== rplK (Large ribosomal subunit protein uL11) in Enterococcus faecalis [Q830Q5] ==

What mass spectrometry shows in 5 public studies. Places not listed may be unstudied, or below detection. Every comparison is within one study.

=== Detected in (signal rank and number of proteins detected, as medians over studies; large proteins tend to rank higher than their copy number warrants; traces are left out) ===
biofilm (Proteus mirabilis with Enterococcus faecalis)	#82 of 5000 (1 study)
cultured cells	#65 of 1700 (3 studies, 45 to 120)

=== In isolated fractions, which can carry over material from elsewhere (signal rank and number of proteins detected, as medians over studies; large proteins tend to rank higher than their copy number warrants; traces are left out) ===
cultured cells, soluble fraction	#45 of 1500 (1 study)